## Staphylococcal secretory antigen ssaA2 (ssaA2) in Staphylococcus aureus [Q2G2J2]

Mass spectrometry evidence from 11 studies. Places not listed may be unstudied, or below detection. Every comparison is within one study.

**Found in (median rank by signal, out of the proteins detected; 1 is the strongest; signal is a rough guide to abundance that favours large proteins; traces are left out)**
• cultured cells | rank 160 of 1400 (10 studies, middle half 140 to 210)

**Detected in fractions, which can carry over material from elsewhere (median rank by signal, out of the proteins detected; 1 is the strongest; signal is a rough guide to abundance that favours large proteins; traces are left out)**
• cultured cells, cell surface | rank 4 of 750 (1 study)

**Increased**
• stationary phase vs exponential phase — Staphylococcus aureus NCTC8325 cultures in Mueller-Hinton broth — 4.4× (n=4)
• ciprofloxacin-resistant vs ciprofloxacin-sensitive strain, both in TSB medium — ciprofloxacin-resistant Staphylococcus aureus (strain NCTC 8325 background) vs ciprofloxacin-sensitive Staphylococcus aureus (strain NCTC 8325 background) — 1.8× (n=3)
• monensin-resistant mutant 1 vs susceptible parent strain — Staphylococcus aureus USA300 JE2 strains grown in Mueller-Hinton broth — 1.3× (n=2)
• monensin-resistant mutant 3 vs susceptible parent strain — Staphylococcus aureus USA300 JE2 strains grown in Mueller-Hinton broth — 1.9× (n=2)
• TiO2 nanotube surface vs plain 3D-printed titanium surface — Staphylococcus aureus NCTC 8325 bacteria adhered to 3D-printed Ti-6Al-4V ELI surfaces for 8 h — 2.6× (n=3)

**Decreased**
• sorafenib-resistant isolate (1st) vs wild type — Staphylococcus aureus NCTC 8325 cells grown in B medium — 2.7× (n=4)
• sorafenib-resistant isolate (2nd) vs wild type — Staphylococcus aureus NCTC 8325 cells grown in B medium — 2.9× (n=4)
• sorafenib-resistant isolate (3rd) vs wild type — Staphylococcus aureus NCTC 8325 cells grown in B medium — 3.2× (n=4)
• A549 cell infection environment vs TSB medium — ciprofloxacin-resistant Staphylococcus aureus (strain NCTC 8325 background) — 4.8× (n=3)
• A549 cell infection environment vs TSB medium — ciprofloxacin-sensitive Staphylococcus aureus (strain NCTC 8325 background) — 1.9× (n=3)
• monensin-resistant mutant 2 vs susceptible parent strain — Staphylococcus aureus USA300 JE2 strains grown in Mueller-Hinton broth — 1.4× (n=2)
• monensin-resistant mutant 4 vs susceptible parent strain — Staphylococcus aureus USA300 JE2 strains grown in Mueller-Hinton broth — 1.4× (n=2)
• 3.13 µM I16 vs DMSO, exponential phase — Staphylococcus aureus NCTC 8325 cultures in exponential growth phase — 1.6× (n=3)
• 3.13 µM I16 vs DMSO, stationary phase — Staphylococcus aureus NCTC 8325 cultures in stationary growth phase — 1.5× (n=3)